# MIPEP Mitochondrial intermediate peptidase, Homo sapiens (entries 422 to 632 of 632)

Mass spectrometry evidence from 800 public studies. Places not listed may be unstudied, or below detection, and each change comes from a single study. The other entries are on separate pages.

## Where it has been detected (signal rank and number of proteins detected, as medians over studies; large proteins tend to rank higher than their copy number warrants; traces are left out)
* QBI-293 cells — no. 3600 of 7000 (1 study)
* kidney organoids — no. 2800 of 4200 (1 study)
* RH36 cells — no. 2800 of 4300 (1 study)
* NB1 cells — no. 4000 of 8300 (2 studies, 3100 to 4900)
* testis — no. 3300 of 5700 (1 study)
* myotubes — no. 3000 of 4800 (1 study)
* LP-1 cells — no. 3900 of 8100 (1 study)
* brain endothelial cells — no. 4000 of 8500 (1 study)
* MDA-MB-231-LM2 cells — no. 3300 of 5600 (1 study)
* iPSC-derived astrocytes (Homo sapiens with JC polyomavirus) — no. 3800 of 7600 (1 study)
* OPM-2 cells — no. 4000 of 8100 (1 study)
* HepAD38 cells — no. 2900 of 4400 (1 study)
* CD4+CCR6+ T cells — no. 3100 of 5000 (1 study)
* UT-7 cells — no. 3400 of 5900 (1 study)
* mobilized peripheral blood CD34+ cells — no. 4000 of 8300 (1 study)
* neural stem cells — no. 4100 of 8400 (2 studies)
* EBC-1 cells — no. 3700 of 7100 (1 study)
* midbrain organoids — no. 3500 of 6300 (1 study)
* lung endothelial cells — no. 4100 of 8500 (1 study)
* Ewing sarcoma cells — no. 3800 of 7300 (1 study)
* endothelial cells — no. 3000 of 4300 (1 study)
* dermal fibroblasts — no. 3500 of 5800 (5 studies, 1600 to 4500)
* pericytes (Homo sapiens with Severe acute respiratory syndrome coronavirus 2) — no. 3600 of 6500 (1 study)
* urothelial cells — no. 3900 of 7500 (1 study)
* memory T cells — no. 3400 of 5500 (1 study)
* HFFF-TERT fibroblasts — no. 3800 of 6900 (2 studies, 3100 to 4400)
* NT2-D1 cells — no. 3200 of 5000 (1 study)
* Huh7 xenograft tumor (Homo sapiens with Mus musculus) — no. 3000 of 4400 (1 study)
* pericytes (Homo sapiens with Human immunodeficiency virus 1 with Severe acute respiratory syndrome coronavirus 2) — no. 3700 of 6500 (1 study)
* low-grade serous ovarian carcinoma cell lines — no. 3400 of 5500 (1 study)
* BLM cells — no. 4000 of 7700 (1 study)
* SW1990 cells — no. 3900 of 7000 (1 study)
* urothelial cells (Homo sapiens with BK polyomavirus) — no. 4000 of 7500 (1 study)
* ovarian carcinoma — no. 3100 of 4400 (1 study)
* H4 cells — no. 3300 of 5100 (1 study)
* SET-2 cells — no. 3600 of 5900 (1 study)
* HFFF-TERT fibroblasts (Homo sapiens with Vaccinia virus) — no. 3900 of 6900 (2 studies, 3300 to 4400)
* VCaP cells — no. 3900 of 7100 (1 study)
* peripheral blood mononuclear cells — no. 3600 of 5900 (1 study)
* naive T cells — no. 3400 of 5400 (1 study)
* SK-MEL-2 cells — no. 4200 of 8000 (1 study)
* leukemic stem/progenitor cells — no. 4100 of 7800 (1 study)
* lentoid bodies — no. 4400 of 8700 (1 study)
* HFFF-TERT fibroblasts (Homo sapiens with human cytomegalovirus) — no. 3600 of 5800 (1 study)
* MD55A3 cells — no. 4100 of 7700 (1 study)
* LX-2 cells — no. 4000 of 7300 (2 studies, 3300 to 4700)
* lung tumor — no. 3900 of 6800 (2 studies, 3600 to 4200)
* liver endothelial cells — no. 4300 of 8400 (1 study)
* breast — no. 3600 of 5900 (1 study)
* iPSC-derived neurons — no. 4100 of 7400 (4 studies, 2400 to 5200)
* Kasumi-1 cells — no. 3700 of 5900 (1 study)
* jejunal enterocytes — no. 3700 of 6200 (1 study)
* jejunal mucosa — no. 3800 of 6400 (1 study)
* HMC3 cells — no. 4300 of 8100 (2 studies, 4000 to 4600)
* blood outgrowth endothelial cells — no. 4400 of 8300 (1 study)
* AML cells — no. 3700 of 6000 (3 studies, 940 to 3900)
* pancreas — no. 3800 of 6200 (3 studies, 1300 to 4200)
* COR-L24 cells — no. 4400 of 8500 (1 study)
* SK-N-BE(2) cells — no. 3900 of 6600 (2 studies, 3800 to 4000)
* Burkitt lymphoma tumor — no. 3400 of 4900 (1 study)
* BJ-5ta cells — no. 3900 of 6400 (1 study)
* UM-UC-3 cells — no. 3500 of 5200 (1 study)
* IGROV1 cells — no. 3500 of 5200 (1 study)
* blastocyst — no. 3700 of 5800 (1 study)
* thoracic aorta — no. 4100 of 6800 (1 study)
* peripheral blood leukemia cells — no. 3800 of 5800 (1 study)
* cardiac endothelial cells — no. 4500 of 8400 (1 study)
* iPSC-derived midbrain progenitor cells — no. 4000 of 6700 (1 study)
* AC16 cells — no. 4000 of 6500 (2 studies, 3700 to 4300)
* Panc-1 cells — no. 4100 of 6600 (5 studies, 3300 to 4200)
* anterior lens capsule — no. 3700 of 5500 (1 study)
* medulloblastoma — no. 4400 of 7700 (2 studies, 3600 to 5200)
* H460 cells — no. 4100 of 6500 (1 study)
* iPSC-derived dopaminergic neurons — no. 4800 of 8800 (1 study)
* glioblastoma cells — no. 4400 of 7200 (3 studies, 2500 to 4700)
* LPS141 cells — no. 4700 of 8200 (1 study)
* metastatic pancreatic ductal adenocarcinoma tumor — no. 4400 of 7000 (1 study)
* HUVEC-CS cells — no. 4100 of 5900 (1 study)
* DAOY cells — no. 4500 of 7000 (1 study)
* bone marrow plasma cells — no. 4200 of 5900 (1 study)
* white matter — no. 4500 of 6900 (1 study)
* SEM cells — no. 5000 of 8100 (1 study)
* articular chondrocytes — no. 4700 of 7200 (1 study)
* medulloblastoma tumor — no. 5300 of 8300 (1 study)

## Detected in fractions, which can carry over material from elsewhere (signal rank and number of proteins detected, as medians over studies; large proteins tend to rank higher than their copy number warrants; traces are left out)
* naive pluripotent stem cells, chromatin — no. 280 of 5600 (1 study)
* K562 cells, mitochondria — no. 340 of 3100 (1 study)
* PC-3 cells, membranes — no. 440 of 4600 (1 study)
* SH-SY5Y cells, mitochondria — no. 370 of 3000 (1 study)
* U2OS cells, mitochondria — no. 360 of 2100 (1 study)
* HEK293 cells, mitochondria — no. 580 of 3100 (6 studies, 230 to 1400)
* HCT116 cells, nucleus — no. 800 of 4700 (1 study)
* N/TERT keratinocytes, cell surface — no. 640 of 2800 (1 study)
* C91/PL cells, virions (Homo sapiens with Human T-lymphotropic virus 1) — no. 570 of 2100 (1 study)
* HEK293T cells, mitochondria — no. 700 of 2800 (1 study)
* HEK293 cells, soluble fraction — no. 1200 of 4200 (1 study)
* glioblastoma cells, mitochondria-associated membranes — no. 1700 of 7500 (1 study)
* fibroblasts, organelles — no. 1600 of 6700 (1 study)
* IMR-90 cells, insoluble fraction — no. 1700 of 7300 (1 study)
* fibroblasts, organelles (Homo sapiens with Murine respirovirus) — no. 1900 of 6700 (1 study)
* IMR-90 cells, soluble fraction — no. 2000 of 7100 (1 study)

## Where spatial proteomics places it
* mitochondrion — U2OS cells, NCI-H1975 cells, NCI-H2009 cells, Flp-In 293 cells, MRC-5 cells, fibroblasts, HFFF2 cells, liver, HEK293 cells, SGBS adipocytes, THP-1 cells, iNeurons, CFBE41o- cells, A549 cells

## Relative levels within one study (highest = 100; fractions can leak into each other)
* biliary tract cancer cell lines 100, soft tissue cancer cell lines 55, skin cancer cell lines 54, esophagus cancer cell lines 53, down to haematopoietic and lymphoid cancer cell lines 24
* HCC1419 cells 100, CAL-51 cells 64, T47D cells 57, MCF7 cells 53, down to MDA-MB-157 cells 33
* MDA-MB-453 cells 100, HCC2157 cells 82, HCC1599 cells 54, BT-549 cells 52, down to MDA-MB-231 cells 36
* HL-60 cells 100, PLB-985 cells 54, ML-2 cells 40, PL-21 cells 40, down to Kasumi-1 cells 11
* SU.86.86 cells 100, KYSE-270 cells 90, TT cells 36, COR-L24 cells 20
* CAL-33 cells 100, Jurkat cells 60, SK-N-AS cells 53, HEK293T cells 50
* HCT116 cells 100, HEK293T cells 71, RPE1 cells 58, U2OS cells 40
* A431 cells 100, MCF7 cells 92, NCI-H1975 cells 82, Jurkat cells 79, down to LPS141 cells 34
* AsPC-1 cells 100, MIA PaCa-2 cells 91, HPAC cells 78, PANC-1 cells 36, down to Panc 10.05 cells 23
* OVSAHO cells 100, KURAMOCHI cells 100, NIH:OVCAR-3 cells 83, JHOC-5 cells 78, down to CaOV3 cells 25
* fractions of neural stem cells: whole 100, cytosol 96, nucleus 40
* NOMO-1 cells 100, K562 cells 45, MOLM-16 cells 29
* fractions of MDA-MB-231 cells: motile vesicles 100, blebbisomes 45, large extracellular vesicles 40, small extracellular vesicles 13

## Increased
* long-term zinc treatment vs untreated [human 22Rv1 prostate cancer cells]: 2.1-fold (n=3)
* thalidomide-degrader-resistant vs parental [human A1847 ovarian cancer cells]: 2.4-fold (n=4)
* EBV infection (4 days) vs uninfected [primary B cells isolated from human peripheral blood and cultured]: 1.8-fold (n=3)
* EBV infection (7 days) vs uninfected [primary B cells isolated from human peripheral blood and cultured]: 1.7-fold (n=3)
* EBV infection (14 days) vs uninfected [primary B cells isolated from human peripheral blood and cultured]: 1.7-fold (n=3)
* EBV infection (28 days) vs uninfected [primary B cells isolated from human peripheral blood and cultured]: 1.9-fold (n=3)
* ischemia vs 20% oxygen [cultured human bone marrow mesenchymal stem cells]: 1.7-fold (n=3)
* triple-negative breast tumor vs matched adjacent non-tumor tissue [surgically resected breast tissue from patients with triple-negative breast cancer]: 1.9-fold (n=9)
* primary colorectal carcinoma vs normal adjacent mucosa [colon tissue of patients with metastatic colorectal cancer]: 2.9-fold (n=4)
* colorectal cancer tumor vs adjacent normal tissue [colon tissue from colorectal cancer patients]: 2.3-fold (n=45)
* colorectal adenocarcinoma vs matched benign colonic mucosa [colorectal adenocarcinoma tissue of colorectal cancer patients vs colonic mucosa of colorectal cancer patients]: 4-fold (n=15)
* 30 days of differentiation vs undifferentiated stem cells [human neocortex-derived neuroepithelial stem cell cultures]: 22-fold (n=3)
* 60 days of differentiation vs undifferentiated stem cells [human neocortex-derived neuroepithelial stem cell cultures]: 20-fold (n=3)
* 90 days of differentiation vs undifferentiated stem cells [human neocortex-derived neuroepithelial stem cell cultures]: 20-fold (n=3)
* 120 days of differentiation vs undifferentiated stem cells [human neocortex-derived neuroepithelial stem cell cultures]: 3.5-fold (n=2)
* rosiglitazone vs solvent control [adipocytes differentiated in culture from stromal vascular fraction cells of human subcutaneous adipose tissue]: 2.2-fold (n=7)
* gefitinib-resistant HCC827/GR vs parental HCC827 [human HCC827 lung adenocarcinoma cells]: 1.6-fold (n=3)
* Torin2 (24 h) vs DMSO [human HMC3 microglial cells]: 1.6-fold (n=3)
* iPSC 201B7 vs parental dermal fibroblasts [human induced pluripotent stem cells 201B7 vs human dermal fibroblasts HDF1388 in culture]: 2.2-fold (n=3)
* PMA vs untreated, in SNORD98-inactivated cells [human K562 cells with SNORD98 gene inactivated]: 3.1-fold (n=4)
* imatinib-resistant ImR vs parental K562, both drug-free [human K562 chronic myeloid leukemia cells and their imatinib-resistant derivative ImR]: 1.3-fold (n=4)
* liver metastasis vs normal adjacent colon mucosa [liver tissue of patients with metastatic colorectal cancer vs colon tissue of patients with metastatic colorectal cancer]: 3-fold (n=4)
* bicalutamide-resistant vs parental [human LNCaP prostate cancer cells grown as 3D organoids in matrix]: 1.8-fold (n=4)
* 10 nM R1881 vs ethanol vehicle [human LNCaP cells grown in charcoal-stripped serum medium]: 2.4-fold (n=3)
* co-culture with neural progenitor cells vs spheroids alone [human MCF-7 breast cancer cells FACS-sorted from 3D spheroids]: 2.1-fold (n=4)
* STARD7 shRNA knockdown vs control shRNA [human MCF7 breast cancer cells]: 1.6-fold (n=3)
* IGF1 supplementation vs none, day 10 of differentiation [primary human myotubes differentiated in culture from skeletal muscle myoblasts in serum-free medium]: 1.5-fold (n=4)
* chronic vs acute stimulation at day 8 [in vitro stimulated primary human T cells]: 2.5-fold (n=3)
* Semliki Forest virus infection vs mock [human THP-1 cells]: 1.9-fold (n=4)
* MVA infection (12 h) vs mock-infected (12 h) [PMA-differentiated human THP-1 macrophages]: 1.3-fold (n=2)
* PMA-differentiated M0 macrophages vs undifferentiated THP-1 monocytes [PMA-differentiated human THP-1 macrophages vs human THP-1 cells]: 1.9-fold (n=3)

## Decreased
* PeS-9 (4 µM, 48 h) vs DMSO vehicle [human 22Rv1 prostate cancer cells]: 2.2-fold (n=3)
* auranofin vs untreated control [human A375 melanoma cells]: 1.6-fold (n=3)
* 24 h after induction vs uninduced, both DMSO vehicle [chromatin fraction of human BLaER1 cells]: 3.5-fold (n=3)
* prototypic OROV BeAn infection vs mock [brain organoids derived from human induced pluripotent stem cells]: 1.8-fold (n=3)
* cortical organoids (IDMA medium) vs undifferentiated iPSCs [10-week cortical organoids differentiated from human induced pluripotent stem cells vs human induced pluripotent stem cells (UCLiOO017-A-1 line)]: 2.8-fold (n=3)
* MRPS31 knockout vs wild type [human HEK293 cells]: 1.9-fold (n=4)
* COX6B1 knockout vs wild type [human HEK293 cells]: 1.7-fold (n=3)
* chronic heat stress 39 °C for 1 day vs 37 °C, wild type [human HEK293T cells]: 1.8-fold (n=3)
* chronic heat stress 39 °C for 4 days vs 37 °C, Hsp90α knockout [human HEK293T cells]: 2-fold (n=3)
* chronic heat stress 39 °C for 4 days vs 37 °C, Hsp90β knockout [human HEK293T cells]: 1.6-fold (n=3)
* HNF4A DNA-binding domain deletion vs wild type, at day 16 [immature hepatocytes (day 16 of differentiation) derived from human embryonic stem cells]: quantified only in Day 16 WT (n=4)
* PHD2 and GSTP1 double knockout vs control [human HT29 colorectal cancer cells]: 1.6-fold (n=3)
* 50 µM mitragynine (24 h) vs DMSO vehicle [human HT-29 colorectal adenocarcinoma cells]: 1.5-fold (n=5)
* ionizing radiation-induced senescence vs proliferating cells [human hTERT RPE-1 retinal pigment epithelial cells]: 1.9-fold (n=4)
* hydrogen peroxide (2 h, lysed 24 h later) vs untreated [proliferative early-passage human IMR90 lung fibroblasts]: 1.9-fold (n=3)
* Ngn2-induced neurons (18 days) vs hiPSCs [human hiPSC-derived Ngn2-induced neurons vs human hiPSCs]: 2.3-fold (n=2)
* day 1 vs day 0 of neuronal differentiation [H9 human embryonic stem cells differentiating into induced neurons by NGN2 induction]: 1.4-fold (n=2)
* day 2 vs day 0 of neuronal differentiation [H9 human embryonic stem cells differentiating into induced neurons by NGN2 induction]: 1.7-fold (n=2)
* day 4 vs day 0 of neuronal differentiation [H9 human embryonic stem cells differentiating into induced neurons by NGN2 induction]: 1.8-fold (n=2)
* day 6 vs day 0 of neuronal differentiation [H9 human embryonic stem cells differentiating into induced neurons by NGN2 induction]: 2.1-fold (n=2); this study has 3 more such comparisons
* day 7 of neuronal induction vs undifferentiated iPSCs [human iPSC-derived cells carrying doxycycline-inducible NGN2, cultured feeder-free]: 1.9-fold (n=3)
* day 14 of neuronal induction vs undifferentiated iPSCs [human iPSC-derived cells carrying doxycycline-inducible NGN2, cultured feeder-free]: 1.8-fold (n=3)
* iPSC-derived endothelial cells (day 21) vs undifferentiated iPSCs [human iPSC-derived endothelial cells vs human induced pluripotent stem cells]: 2.1-fold (n=3)
* day 7 of neuronal differentiation vs undifferentiated iPSCs [human KOLF2.1J iPSCs differentiated into neurons in culture]: 3.2-fold (n=5)
* day 10 of neuronal differentiation vs undifferentiated iPSCs [human KOLF2.1J iPSCs differentiated into neurons in culture]: 2.9-fold (n=5)
* day 14 of neuronal differentiation vs undifferentiated iPSCs [human KOLF2.1J iPSCs differentiated into neurons in culture]: 2.6-fold (n=5)
* day 21 of neuronal differentiation vs undifferentiated iPSCs [human KOLF2.1J iPSCs differentiated into neurons in culture]: 2.6-fold (n=5)
* day 28 of neuronal differentiation vs undifferentiated iPSCs [human KOLF2.1J iPSCs differentiated into neurons in culture]: 2.7-fold (n=5)
* day 1 vs day 0 of doxycycline-induced NGN3 differentiation [human NGN3-inducible iPSC-derived neurons (NGN3m line) differentiated in culture]: 1.6-fold (n=3)
* day 3 vs day 0 of doxycycline-induced NGN3 differentiation [human NGN3-inducible iPSC-derived neurons (NGN3m line) differentiated in culture]: 1.7-fold (n=3)
* apical-out suspension culture vs Matrigel culture, both in differentiation medium for 6 days [human jejunal enteroids derived from adult stem cells]: 2.1-fold (n=4)
* chronic BRAF-inhibitor resistant vs parental, both DMSO-treated [human K029A melanoma cells]: 1.8-fold (n=3)
* MYLIP knockdown vs non-targeting control [lysosomes isolated by Lyso-IP from human K562 CRISPRi cells (total lysosomal extract)]: 1.4-fold (n=3)
* ATP6V1E1 knockdown vs non-targeting control [lysosomes isolated by Lyso-IP from human K562 CRISPRi cells (total lysosomal extract)]: 1.4-fold (n=3)
* hepatocellular carcinoma tumor vs matched adjacent non-tumor tissue [liver tissue of hepatocellular carcinoma patients]: 1.7-fold (n=8)
* day 15 of differentiation vs day 0, wild type [human LUHMES cells differentiated towards neurons in culture]: 4.1-fold (n=3)
* TGF-β1 (10 days) vs untreated [human MCF10A cells]: 1.4-fold (n=2)
* TR-57 (150 nM, 48 h) vs DMSO vehicle [human MDA-MB-231 triple-negative breast cancer cells]: 2.6-fold (n=11)
* M1 polarization (LPS + IFN-gamma) vs M2 polarization (IL-4 + IL-13) [in vitro polarized macrophages derived from blood monocytes of healthy donors]: 2.9-fold (n=3)
* SARS-CoV-2 infection (72 h) vs mock infection [primary human nasal epithelial cells differentiated at air-liquid interface]: 1.3-fold (n=6)
* 5 uM brequinar (7 days) vs DMSO [human PaTu-8902 pancreatic cancer cells]: 1.5-fold (n=3)
* compound T (48 h) vs DMSO [human PC3 cells]: 1.6-fold (n=3)
* STAU1 knockdown vs control [human RD embryonal rhabdomyosarcoma cells]: 2.1-fold (n=3)
* day 3 vs day 0 of neuronal induction, 2D culture [human ReNcell neural stem cells differentiated into neurons]: 1.7-fold (n=2)
* palbociclib alone (enlarged) vs palbociclib plus Torin1 for 6 days [human RPE1 cells arrested in G1 with palbociclib]: 1.4-fold (n=3)
* CTCF degradation by IAA (24 h) vs untreated [human SEM B-cell acute lymphoblastic leukemia cells carrying an auxin-inducible degron on CTCF]: 1.3-fold (n=3)
* CTCF degradation by IAA (48 h) vs untreated [human SEM B-cell acute lymphoblastic leukemia cells carrying an auxin-inducible degron on CTCF]: 1.6-fold (n=3)
* MZ1-resistant vs parental [human SUM159 breast cancer cells]: 1.9-fold (n=4)

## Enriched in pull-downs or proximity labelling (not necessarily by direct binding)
* MTS-APEX2 labelling pull-down vs negative control [streptavidin pull-downs of biotin-labelled proteins from human HEK293 cells expressing mitochondrial matrix-targeted APEX2]: 100-fold (n=3)
* CPOX-HA pull-down vs mock [anti-HA pull-downs from human HEK293 cells]: 3-fold (n=4)
* anti-TOMM20 antibody vs control IgG [antibody-guided proximity-labeling pull-downs from human HEK293T cells]: 9.8-fold (n=3)
* LCA5 pull-down vs RAF1 control pull-down, in TTC30B knockout cells [Strep/FLAG-tag pull-downs from human HEK293T cells]: 2.7-fold (n=4)
* PRICKLE2 miniTurboID vs miniTurboID alone [streptavidin pull-downs of biotinylated proteins from human HEK293 T-REx cells expressing miniTurboID-V5]: quantified only in PRICKLE2 bait (n=5)
* PRICKLE3 miniTurboID vs miniTurboID alone [streptavidin pull-downs of biotinylated proteins from human HEK293 T-REx cells expressing miniTurboID-V5]: quantified only in PRICKLE3 bait (n=5)
* TLR7 probe vs IgG control [streptavidin pull-downs of cell-surface proximity-labelled human MEL562 melanoma cells]: 8.7-fold (n=3)

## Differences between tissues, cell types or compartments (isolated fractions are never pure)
* membrane/organelle fraction vs cytosol, resting cells [Homo sapiens CD4+ T cells]: 6.1-fold higher (n=3)
* FOXJ1-positive vs FOXJ1-negative epithelium [laser-microdissected epithelial cells from human fallopian tube lesions and high-grade serous carcinoma]: 2.1-fold higher (n=25)
* nuclear fraction vs cytoplasmic fraction [Homo sapiens HEK293F cells]: quantified only in cytoplasm input (n=4)
* HT-29 cells vs iPSCs [Homo sapiens]: 1.4-fold higher (n=3)
* KURAMOCHI vs CAOV3 cells [Homo sapiens]: 3.7-fold higher (n=6)
* CD44-negative GLAST-negative oligodendrocyte-like cells vs CD44-positive GLAST-positive astrocyte-like cells [sorted cells of the IDH1-mutant astrocytoma-derived line LGG275 after growth factor withdrawal]: 1.5-fold lower (n=3)
* MoVes vs small EVs [extracellular vesicles from human MDA-MB-231 breast cancer cells]: 7.9-fold higher (n=3)
* nucleus vs whole cell input [human neural stem cells]: 2.5-fold lower (n=4)
* nucleus vs cytosol [human neural stem cells]: 2.4-fold lower (n=4)
* RKO cells vs iPSCs [Homo sapiens]: 1.4-fold higher (n=3)

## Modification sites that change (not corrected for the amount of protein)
* S325 phosphorylation (Q99797): advanced heart failure vs non-failing control [left ventricle myocardium of adult humans]: 4.5-fold higher (n=8)